# I79_003195, Phosphoglucomutase-1, Cricetulus griseus

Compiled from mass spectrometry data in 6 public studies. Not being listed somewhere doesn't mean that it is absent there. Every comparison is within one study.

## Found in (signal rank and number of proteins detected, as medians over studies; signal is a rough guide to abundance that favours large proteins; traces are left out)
* CHO-K1 cells; no. 530 of 3700 (4 studies, 400 to 730)
* CHO cells; no. 420 of 1100 (1 study)
* CHO-K1GS cells; no. 2000 of 4700 (1 study)

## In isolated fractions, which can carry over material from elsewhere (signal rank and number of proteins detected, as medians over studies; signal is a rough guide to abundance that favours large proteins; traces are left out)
* CHO cells, culture medium; no. 180 of 1400 (1 study)